CELE_Y47D9A.1 Nucleotidyl transferase domain-containing protein in Caenorhabditis elegans

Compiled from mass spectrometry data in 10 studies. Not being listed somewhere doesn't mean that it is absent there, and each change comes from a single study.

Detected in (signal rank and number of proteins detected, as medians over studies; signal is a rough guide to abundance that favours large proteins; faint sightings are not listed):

young adult — rank 1800 of 5400 (1 study)
whole body — rank 2500 of 5100 (4 studies, 2300 to 3600)
whole organism — rank 2700 of 5200 (2 studies, 2100 to 3300)
whole animal — rank 3000 of 5500 (2 studies, 2900 to 3200)

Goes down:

soluble fraction of lysate from non-synchronized hsp-17 deletion Caenorhabditis elegans heated at 37 °C | added Hsp17 vs no added chaperone | 2.2× (n=4)
soluble fraction of lysate from non-synchronized hsp-17 deletion Caenorhabditis elegans heated at 37 °C | added Sip1 vs no added chaperone | 3× (n=4)
whole adult C. elegans worms | day 5 vs day 1 of adulthood, wild type | 1.9× (n=4)
whole adult Caenorhabditis elegans worms fed E. coli HT115 | adult day 12 vs adult day 2, both control RNAi | 1.6× (n=5)

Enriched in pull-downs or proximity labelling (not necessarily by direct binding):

antiserum co-immunoprecipitations from lysate of mixed-stage Caenorhabditis elegans worms | Hsp16.2 pull-down vs pre-immune serum control, at 20 °C | 2.4× (n=3)